# Mus musculus H2-M beta 2 (H2-DMb2)

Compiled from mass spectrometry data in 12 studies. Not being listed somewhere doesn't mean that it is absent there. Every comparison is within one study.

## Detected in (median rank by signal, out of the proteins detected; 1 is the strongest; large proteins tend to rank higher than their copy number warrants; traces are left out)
splenic red pulp macrophages  no. 570 of 6400 (1 study)
thymus  no. 1500 of 8000 (1 study)
B cells  no. 1400 of 5500 (2 studies, 720 to 2000)
spleen  no. 2100 of 7900 (4 studies, 750 to 4300)
calvaria  no. 2800 of 4600 (1 study)
forearm bone  no. 3300 of 6400 (1 study)
femur  no. 3700 of 6200 (1 study)
CD4+ T cells  no. 4000 of 7100 (1 study)
lung  no. 4800 of 8200 (2 studies, 4200 to 5300)
pelvis  no. 4200 of 6100 (1 study)
CD8+ T cells  no. 5000 of 7700 (1 study)
colon  no. 5200 of 7500 (1 study)

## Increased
4 weeks vs 1 week of age, in spleen of C57BL/6J mice: 7.1× (n=10)